Title: Protein content of unirradiated human HaCaT keratinocytes 24 hours after mock treatment [1-517 of 1553]

HaCaT is a spontaneously immortalized, non-tumorigenic human skin keratinocyte line that carries potentially oncogenic mutations and has lost parts of the senescence machinery. These cultured cells were mock-treated as controls for an ultraviolet-A (UVA) irradiation experiment and lysed whole 24 hours later.

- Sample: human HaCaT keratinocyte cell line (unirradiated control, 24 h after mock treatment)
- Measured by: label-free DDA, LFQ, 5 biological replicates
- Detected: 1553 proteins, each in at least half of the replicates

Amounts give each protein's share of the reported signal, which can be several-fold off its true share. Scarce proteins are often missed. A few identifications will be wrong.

Gene	Accession	Abundance (%)	Found in
ACTG1	P63261	4.8	5/5
H2BC9/H2BC15/H2BC4/…	Q93079	3.3	5/5
GAPDH	P04406	2.4	5/5
ANXA2/ANXA2P2	P07355	1.9	5/5
CFL1	P23528	1.9	5/5
PPIA	P62937	1.6	5/5
S100A11	P31949	1.5	5/5
EEF1A1/EEF1A1P5	P68104	1.5	5/5
H2AC18/H2AC11/H2AC14/…	Q6FI13	1.3	5/5
HSPA8	P11142	1.3	5/5
ENO1	P06733	1.1	5/5
TUBB4B	P68371	1.1	5/5
PKM	P14618	0.91	5/5
SET/SETSIP	Q01105	0.88	5/5
KRT6A/KRT6C	P02538	0.87	5/5
TMSB4X	P62328	0.83	5/5
YWHAE	P62258	0.8	5/5
HSP90AA1	P07900	0.8	5/5
KRT5	P13647	0.78	5/5
KRT14	P02533	0.77	5/5
KRT8	P05787	0.73	5/5
GSTP1	P09211	0.71	5/5
ACTC1/ACTA1/ACTA2/…	P68032	0.68	5/5
TXN	P10599	0.66	5/5
TPI1	P60174	0.62	5/5
NPM1	P06748	0.59	5/5
ANXA1	P04083	0.55	5/5
PFN1	P07737	0.54	5/5
CALM3/CALM2/CALM1	P0DP25	0.54	5/5
SFN	P31947	0.53	5/5
TUBA1B	P68363	0.52	5/5
LDHA	P00338	0.48	5/5
ALDOA	P04075	0.47	5/5
HSPA1A/HSPA1B	P0DMV8	0.46	5/5
RPLP2	P05387	0.45	5/5
RPLP1	P05386	0.44	5/5
NCL	P19338	0.42	5/5
PRDX1	Q06830	0.4	5/5
KRT7	P08729	0.39	5/5
TUBB	P07437	0.39	5/5
HSP90AB1	P08238	0.37	5/5
NME2/NME2P1	P22392	0.36	5/5
HNRNPA2B1	P22626	0.36	5/5
PGK1	P00558	0.34	5/5
EEF2	P13639	0.33	5/5
HNRNPA1/HNRNPA1L2	P09651	0.33	5/5
TAGLN2	P37802	0.31	5/5
PDIA3	P30101	0.3	5/5
SERPINB5	P36952	0.3	5/5
KRT17	Q04695	0.3	5/5
HNRNPK	P61978	0.29	5/5
TPT1	P13693	0.28	5/5
YWHAZ	P63104	0.28	5/5
FSCN1	Q16658	0.27	5/5
EEF1D	P29692	0.27	5/5
HSPB1	P04792	0.27	5/5
EIF4A1	P60842	0.27	5/5
LMNA	P02545	0.27	5/5
RPL22	P35268	0.26	5/5
RPL3	P39023	0.26	5/5
RPS12	P25398	0.26	5/5
MYL6	P60660	0.26	5/5
TMSB10	P63313	0.26	5/5
HNRNPU	Q00839	0.25	5/5
TPM4	P67936	0.25	5/5
YWHAB	P31946	0.25	5/5
CSE1L	P55060	0.25	5/5
RPL10	P27635	0.24	5/5
EEF1G	P26641	0.24	5/5
AHNAK	Q09666	0.24	5/5
EIF5A	P63241	0.23	5/5
RPS17	P08708	0.23	5/5
HNRNPF	P52597	0.23	5/5
YBX1	P67809	0.22	5/5
H1-4	P10412	0.22	5/5
PDLIM1	O00151	0.21	5/5
HMGB1	P09429	0.2	5/5
HNRNPC/HNRNPCL1/HNRNPCL2	P07910	0.2	5/5
RPS7	P62081	0.2	5/5
EIF1	P41567	0.2	5/5
ANP32A	P39687	0.2	5/5
KRT19	P08727	0.19	5/5
RPS8	P62241	0.19	5/5
MYH9	P35579	0.18	5/5
RPL7	P18124	0.18	5/5
RPL27A	P46776	0.18	5/5
S100A2	P29034	0.18	5/5
ALDOC	P09972	0.18	5/5
RPL6	Q02878	0.18	5/5
PTMA	P06454	0.18	5/5
RPS27A/UBC/UBB/…	P62979	0.18	5/5
CKMT1A	P12532	0.18	5/5
PSMB6	P28072	0.18	5/5
RANBP1	P43487	0.17	5/5
EEF1B2	P24534	0.17	5/5
RPSA	P08865	0.17	5/5
TKT	P29401	0.17	5/5
KRT18	P05783	0.17	5/5
PCNA	P12004	0.16	5/5
RPL23A	P62750	0.16	5/5
H2BC3/H2BC21/H2BC17/…	P33778	0.16	5/5
HSPA5	P11021	0.16	5/5
VCP	P55072	0.16	5/5
RPL21	P46778	0.15	5/5
SOD1	P00441	0.15	5/5
NAP1L1	P55209	0.15	5/5
PPA1	Q15181	0.15	5/5
RPL27	P61353	0.15	5/5
RPL18	Q07020	0.15	5/5
RPS3A	P61247	0.15	5/5
CCT7	Q99832	0.15	5/5
RPL7A	P62424	0.15	5/5
PA2G4	Q9UQ80	0.15	5/5
S100A10	P60903	0.15	5/5
PEBP1	P30086	0.15	5/5
RPL32	P62910	0.14	5/5
SRSF3	P84103	0.14	5/5
PGAM1	P18669	0.14	5/5
SERBP1	Q8NC51	0.14	5/5
RPL5	P46777	0.14	5/5
PSMA5	P28066	0.14	5/5
RPS28	P62857	0.14	5/5
SFPQ	P23246	0.14	5/5
RAN	P62826	0.14	5/5
HNRNPD	Q14103	0.14	5/5
PABPC1	P11940	0.14	5/5
HSP90AB2P	Q58FF8	0.14	5/5
CCT5	P48643	0.14	5/5
RACK1	P63244	0.14	5/5
CCT2	P78371	0.14	5/5
RPL10A	P62906	0.14	5/5
ACTN4	O43707	0.14	5/5
HSPD1	P10809	0.13	5/5
EZR	P15311	0.13	5/5
RPS11	P62280	0.13	5/5
FLNA	P21333	0.13	5/5
MIF	P14174	0.13	5/5
CRIP1	P50238	0.13	5/5
RPS24	P62847	0.13	5/5
B2M	P61769	0.13	4/5
SRP72	O76094	0.13	5/5
PTBP1	P26599	0.13	5/5
RPL4	P36578	0.13	5/5
PCBP1	Q15365	0.13	5/5
NONO	Q15233	0.12	5/5
RPS21	P63220	0.12	5/5
RPL8	P62917	0.12	5/5
HDGF	P51858	0.12	5/5
GPI	P06744	0.12	5/5
EIF4H	Q15056	0.12	5/5
ADIRF	Q15847	0.12	5/5
PPIB	P23284	0.12	5/5
JPT1	Q9UK76	0.12	5/5
CCT6A	P40227	0.12	5/5
HNRNPH1	P31943	0.12	5/5
ARF1/ARF3	P84077	0.12	5/5
YWHAG	P61981	0.12	5/5
SYNE1	Q8NF91	0.12	5/5
PTGES3	Q15185	0.11	5/5
TPM3	P06753	0.11	5/5
RPL29	P47914	0.11	5/5
GLRX3	O76003	0.11	5/5
RPL24	P83731	0.11	5/5
RPL38	P63173	0.11	5/5
NACA	E9PAV3	0.11	5/5
YWHAQ	P27348	0.11	5/5
PSMA2	P25787	0.11	5/5
RPL13	P26373	0.11	5/5
RPL15	P61313	0.11	5/5
RPS6	P62753	0.11	5/5
RPLP0/RPLP0P6	P05388	0.11	5/5
RPS5	P46782	0.11	5/5
CAVIN1	Q6NZI2	0.11	5/5
AHCY	P23526	0.11	5/5
PSMB7	Q99436	0.11	5/5
KRT15	P19012	0.11	5/5
ANP32B	Q92688	0.11	5/5
HNRNPM	P52272	0.11	5/5
KRT13	P13646	0.11	5/5
EEF1A2	Q05639	0.1	5/5
RPL36	Q9Y3U8	0.1	5/5
PRDX6	P30041	0.1	5/5
MSN	P26038	0.1	5/5
RPS23	P62266	0.1	5/5
PCBP2	Q15366	0.1	5/5
RPL13A	P40429	0.1	5/5
SH3BGRL3	Q9H299	0.1	4/5
SERPINB2	P05120	0.1	5/5
SUMO2	P61956	0.1	5/5
RPL31	P62899	0.1	5/5
MATR3	P43243	0.099	5/5
CLIC1	O00299	0.099	5/5
CALR	P27797	0.098	5/5
DDX39B	Q13838	0.098	5/5
STIP1	P31948	0.098	5/5
RPL12	P30050	0.098	5/5
SYNCRIP	O60506	0.097	5/5
RPS2	P15880	0.096	5/5
EIF6	P56537	0.095	5/5
TPD52L2	O43399	0.094	5/5
HSPE1	P61604	0.094	5/5
H2AC6/H2AC25/H2AC4	Q93077	0.093	5/5
DYNLL2	Q96FJ2	0.093	5/5
HMGA1	P17096	0.092	5/5
LASP1	Q14847	0.092	5/5
GDI2	P50395	0.091	5/5
H2AX/H2AC1	P16104	0.091	5/5
PSAT1	Q9Y617	0.091	5/5
ANXA5	P08758	0.09	5/5
S100A6	P06703	0.09	5/5
LGALS1	P09382	0.09	5/5
CCT3	P49368	0.089	5/5
MT2A/MT1M/MT1G	P02795	0.089	5/5
PLS3	P13797	0.089	5/5
RPL30	P62888	0.088	5/5
RPL14	P50914	0.088	5/5
JUP	P14923	0.088	5/5
HNRNPA3	P51991	0.088	5/5
PARK7	Q99497	0.088	5/5
RPS15	P62841	0.087	5/5
RPS18	P62269	0.087	5/5
TUBA1C	Q9BQE3	0.087	5/5
FKBP1A	P62942	0.087	5/5
RPS4X	P62701	0.086	5/5
CCT4	P50991	0.086	5/5
RNF213	Q63HN8	0.085	3/5
SUB1	P53999	0.085	5/5
RPS10	P46783	0.085	5/5
TBCA	O75347	0.084	5/5
ALDH1A3	P47895	0.084	5/5
RPL19	P84098	0.084	5/5
RPL17	P18621	0.084	5/5
RPL34	P49207	0.083	5/5
RPS14	P62263	0.083	5/5
RPS20	P60866	0.083	5/5
CBX3	Q13185	0.082	5/5
FUS	P35637	0.081	5/5
HNRNPL	P14866	0.081	5/5
DSTN	P60981	0.08	5/5
RPS26/RPS26P11	P62854	0.08	5/5
RPL9	P32969	0.08	5/5
LDHB	P07195	0.08	5/5
FLNB	O75369	0.08	5/5
RPL35	P42766	0.079	5/5
MYL12A/MYL12B/MYL9	P19105	0.079	5/5
BTF3	P20290	0.079	5/5
RPL11	P62913	0.079	5/5
RPL28	P46779	0.079	5/5
SNRPD3	P62318	0.078	5/5
PSMA4	P25789	0.078	5/5
CA2	P00918	0.078	5/5
ERH	P84090	0.078	5/5
ACTN1	P12814	0.077	5/5
MDH2	P40926	0.076	5/5
TCP1	P17987	0.076	5/5
TRIM29	Q14134	0.076	5/5
PSMA1	P25786	0.076	5/5
PSMA7	O14818	0.075	5/5
UBA1	P22314	0.075	5/5
SRSF2	Q01130	0.075	5/5
HSPH1	Q92598	0.074	5/5
PRDX5	P30044	0.073	5/5
RPS25	P62851	0.073	5/5
HINT1	P49773	0.071	5/5
CHORDC1	Q9UHD1	0.071	5/5
PRPF19	Q9UMS4	0.071	5/5
BANF1	O75531	0.071	5/5
EIF4B	P23588	0.071	5/5
ARHGDIA	P52565	0.07	5/5
H1-5	P16401	0.069	5/5
RNH1	P13489	0.069	5/5
RPL23	P62829	0.069	5/5
CAP1	Q01518	0.069	5/5
DUT	P33316	0.069	5/5
RPS3	P23396	0.068	5/5
TXNDC17	Q9BRA2	0.068	5/5
PGD	P52209	0.068	5/5
KHDRBS1	Q07666	0.066	5/5
PSMB1	P20618	0.066	5/5
ANXA8L1	Q5VT79	0.066	5/5
DDX3X/DDX3Y	O00571	0.066	5/5
RPS27/RPS27L	P42677	0.066	5/5
XRCC5	P13010	0.065	5/5
RPS9	P46781	0.065	5/5
RBM3	P98179	0.065	5/5
XRCC6	P12956	0.065	5/5
CNBP	P62633	0.065	5/5
FAU	P62861	0.064	5/5
DYNLL1	P63167	0.064	5/5
HNRNPAB	Q99729	0.064	5/5
COTL1	Q14019	0.064	5/5
PSMA6	P60900	0.064	5/5
TALDO1	P37837	0.063	5/5
DSP	P15924	0.063	5/5
SERPINH1	P50454	0.063	5/5
EIF2S3/EIF2S3B	P41091	0.062	5/5
CAV1	Q03135	0.062	5/5
PSME1	Q06323	0.062	5/5
RBMX/RBMXL1	P38159	0.061	5/5
CCT8	P50990	0.061	5/5
SRSF1	Q07955	0.061	5/5
CD9	P21926	0.061	4/5
PHGDH	O43175	0.061	5/5
GMPS	P49915	0.061	5/5
SRSF6	Q13247	0.061	5/5
RPS19	P39019	0.06	5/5
PSME2	Q9UL46	0.06	5/5
RAD23B	P54727	0.06	5/5
FKBP4	Q02790	0.06	5/5
SRSF7	Q16629	0.06	5/5
DNAJA2	O60884	0.059	5/5
RBBP4	Q09028	0.059	5/5
PAFAH1B2	P68402	0.058	5/5
KRT1	P04264	0.058	5/5
PPP1CA	P62136	0.058	5/5
HNRNPDL	O14979	0.058	5/5
PHB1	P35232	0.058	5/5
SNRPB/SNRPN	P14678	0.058	5/5
GARS1	P41250	0.058	5/5
LMNB1	P20700	0.058	5/5
G3BP1	Q13283	0.058	5/5
CAST	P20810	0.058	5/5
H3-3A	P84243	0.057	4/5
CPNE3	O75131	0.057	5/5
EPPK1	P58107	0.057	5/5
H4C1	P62805	0.057	5/5
TUBB6	Q9BUF5	0.056	5/5
ASS1	P00966	0.056	5/5
PRDX2	P32119	0.056	5/5
HSP90B1	P14625	0.056	5/5
ST13/ST13P5	P50502	0.055	5/5
TUBA4A	P68366	0.055	5/5
ILF2	Q12905	0.055	5/5
DDX17	Q92841	0.055	5/5
RPL35A	P18077	0.055	5/5
GGCT	O75223	0.054	5/5
VCL	P18206	0.054	5/5
CACYBP	Q9HB71	0.054	5/5
RPL26	P61254	0.054	5/5
DDX5	P17844	0.053	5/5
U2AF2	P26368	0.053	5/5
RUVBL1	Q9Y265	0.053	5/5
NAMPT	P43490	0.053	5/5
MDH1	P40925	0.053	5/5
RPS15A	P62244	0.053	5/5
CTTN	Q14247	0.053	5/5
RNF20	Q5VTR2	0.053	5/5
IQGAP1	P46940	0.053	5/5
AK2	P54819	0.053	5/5
RBBP7	Q16576	0.053	5/5
PSMD2	Q13200	0.052	5/5
CNN2	Q99439	0.052	5/5
DDX1	Q92499	0.052	5/5
NUDC	Q9Y266	0.052	5/5
IL18	Q14116	0.051	5/5
NSFL1C	Q9UNZ2	0.051	5/5
MCM4	P33991	0.051	5/5
CLTC	Q00610	0.051	5/5
MACROH2A1	O75367	0.051	5/5
U2AF1/U2AF1L4	Q01081	0.051	5/5
KHSRP	Q92945	0.05	5/5
CAPRIN1	Q14444	0.05	5/5
FUBP1	Q96AE4	0.05	5/5
DDB1	Q16531	0.05	5/5
RPL37A	P61513	0.05	5/5
EIF5	P55010	0.05	5/5
CAPNS1	P04632	0.05	5/5
PSMA3	P25788	0.049	5/5
RPL18A	Q02543	0.049	5/5
RPS13	P62277	0.049	5/5
HNRNPUL2	Q1KMD3	0.049	5/5
PSMC6	P62333	0.049	5/5
SNRPF	P62306	0.049	5/5
PSMB4	P28070	0.048	5/5
SNU13	P55769	0.048	5/5
NASP	P49321	0.048	5/5
TRIM28	Q13263	0.048	5/5
NME1	P15531	0.048	5/5
YWHAH	Q04917	0.048	5/5
SNRPD1	P62314	0.048	5/5
CDC37	Q16543	0.048	5/5
CSNK2A1/CSNK2A3	P68400	0.048	5/5
H1-2	P16403	0.048	5/5
P4HB	P07237	0.048	5/5
IMPDH2	P12268	0.048	5/5
ATP5F1B	P06576	0.048	5/5
GART	P22102	0.047	5/5
IDH1	O75874	0.047	5/5
SKP1	P63208	0.047	5/5
SMC2	O95347	0.047	5/5
MAPRE1	Q15691	0.047	5/5
RBM8A	Q9Y5S9	0.047	5/5
CSRP1	P21291	0.047	5/5
FH	P07954	0.046	5/5
CORO1C	Q9ULV4	0.046	5/5
OLA1	Q9NTK5	0.046	5/5
LIMA1	Q9UHB6	0.046	5/5
EIF3A	Q14152	0.046	5/5
PPP2R1A	P30153	0.046	5/5
SF3B2	Q13435	0.046	5/5
SPTAN1	Q13813	0.045	5/5
TAF15	Q92804	0.045	5/5
SND1	Q7KZF4	0.045	5/5
KPNA2	P52292	0.045	5/5
CAPZA1	P52907	0.045	5/5
RPS16	P62249	0.045	5/5
PSMB5	P28074	0.045	5/5
CLNS1A	P54105	0.045	5/5
SRP9	P49458	0.045	5/5
AHSA1	O95433	0.045	5/5
HNRNPA0	Q13151	0.044	5/5
KARS1	Q15046	0.043	5/5
ILF3	Q12906	0.043	5/5
CSNK2B	P67870	0.043	3/5
EDF1	O60869	0.043	5/5
DAZAP1	Q96EP5	0.042	5/5
PPP1R14B	Q96C90	0.042	5/5
ATIC	P31939	0.042	5/5
PAICS	P22234	0.042	5/5
SNRPD2	P62316	0.042	5/5
EIF4G1	Q04637	0.042	5/5
TACSTD2	P09758	0.042	5/5
KRT10	P13645	0.042	5/5
BOLA2	Q9H3K6	0.042	5/5
EIF3C/EIF3CL	Q99613	0.041	5/5
EWSR1	Q01844	0.041	5/5
NARS1	O43776	0.041	5/5
HNRNPH3	P31942	0.041	5/5
CD44	P16070	0.041	5/5
S100A16	Q96FQ6	0.041	5/5
CAPZB	P47756	0.041	5/5
PLIN3	O60664	0.041	5/5
TPM2	P07951	0.04	5/5
UBQLN1	Q9UMX0	0.04	5/5
NEDD8	Q15843	0.04	5/5
NOLC1	Q14978	0.04	5/5
PRKCSH	P14314	0.04	5/5
COX6B1	P14854	0.04	4/5
EIF3H	O15372	0.04	5/5
FBL	P22087	0.04	5/5
HSPA4	P34932	0.04	5/5
GOT1	P17174	0.04	5/5
AK1	P00568	0.04	5/5
PSMC5	P62195	0.039	5/5
ARHGDIB	P52566	0.039	5/5
HNRNPH2	P55795	0.039	5/5
RSL1D1	O76021	0.039	5/5
SSB	P05455	0.039	5/5
PSMB2	P49721	0.039	5/5
SLC3A2	P08195	0.039	5/5
PLEC	Q15149	0.039	5/5
ACAT2	Q9BWD1	0.039	5/5
PABPC4	Q13310	0.039	5/5
CTNNA1	P35221	0.038	5/5
AARS1	P49588	0.038	5/5
PSMC3	P17980	0.038	5/5
MARCKS	P29966	0.038	5/5
PYGL	P06737	0.038	5/5
STMN1	P16949	0.038	5/5
SSRP1	Q08945	0.038	5/5
EIF3J	O75822	0.038	5/5
HARS1	P12081	0.038	5/5
PSMD4	P55036	0.037	5/5
TJP2	Q9UDY2	0.037	5/5
SF1	Q15637	0.037	5/5
COMT	P21964	0.037	5/5
DHX9	Q08211	0.037	5/5
CDV3	Q9UKY7	0.037	5/5
KRT9	P35527	0.037	5/5
WDR77	Q9BQA1	0.037	5/5
WARS1	P23381	0.037	5/5
CRIP2	P52943	0.036	5/5
CTSD	P07339	0.036	5/5
SORD	Q00796	0.036	5/5
ESD	P10768	0.036	5/5
HPRT1	P00492	0.036	5/5
FASN	P49327	0.036	5/5
PSAP	P07602	0.036	5/5
SEPTIN7	Q16181	0.036	5/5
ANXA4	P09525	0.036	5/5
SNRPE	P62304	0.036	5/5
ACTR3	P61158	0.036	5/5
KIFC1	Q9BW19	0.036	3/5
STRAP	Q9Y3F4	0.035	5/5
MTHFD1	P11586	0.035	5/5
EIF3I	Q13347	0.035	5/5
NPM3	O75607	0.035	5/5
RALY	Q9UKM9	0.035	5/5
SMAP	O00193	0.035	5/5
TUBB3	Q13509	0.035	5/5
SERPINB6	P35237	0.035	5/5
OTUB1	Q96FW1	0.035	5/5
TXNL1	O43396	0.035	5/5
APRT	P07741	0.035	5/5
RUVBL2	Q9Y230	0.034	5/5
EIF3B	P55884	0.034	5/5
LAMP1	P11279	0.034	5/5
COPZ1	P61923	0.034	5/5
TRA2B	P62995	0.034	5/5
EIF3G	O75821	0.034	5/5
CHCHD2/CHCHD2P9	Q9Y6H1	0.034	5/5
EIF2S1	P05198	0.034	5/5
CMPK1	P30085	0.034	5/5
HMGB2	P26583	0.034	5/5
ATP5F1A	P25705	0.034	5/5
PFDN2	Q9UHV9	0.034	5/5
RCC2	Q9P258	0.034	5/5
RTCB	Q9Y3I0	0.034	5/5
SRP14	P37108	0.034	5/5
SUGT1	Q9Y2Z0	0.033	5/5
CTNND1	O60716	0.033	5/5
SQSTM1	Q13501	0.033	5/5
MAT2A	P31153	0.033	5/5
DDX39A	O00148	0.033	5/5
PFDN5	Q99471	0.033	5/5
PFKP	Q01813	0.033	5/5
RTRAF	Q9Y224	0.033	5/5

Cytoskeletal actin, histones, glycolytic enzymes and annexin A2 lead the list. The basal-layer keratins KRT5 and KRT14 sit alongside KRT6A and KRT17, which mark activated or proliferating keratinocytes in culture.